HYOU1, Hypoxia up-regulated protein 1, Equus caballus [A0A9L0R567]

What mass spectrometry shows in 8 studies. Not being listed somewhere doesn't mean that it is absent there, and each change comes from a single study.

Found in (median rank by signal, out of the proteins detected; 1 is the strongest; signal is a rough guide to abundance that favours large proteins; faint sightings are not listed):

myofibroblasts | #73 of 3200 (1 study)
seminal plasma | #35 of 550 (1 study)
endometrium | #410 of 2000 (1 study)
yolk sac fluid | #370 of 660 (1 study)
right ventricle | #1000 of 4600 (1 study)
right atrium | #1100 of 3900 (2 studies, 860 to 1300)
left ventricle | #1100 of 3600 (2 studies, 980 to 1300)
superficial digital flexor tendon | #1400 of 4600 (1 study)
left atrium | #1200 of 3100 (3 studies, 920 to 1600)
common digital extensor tendon | #1500 of 3800 (1 study)
deep digital flexor tendon | #1800 of 3900 (1 study)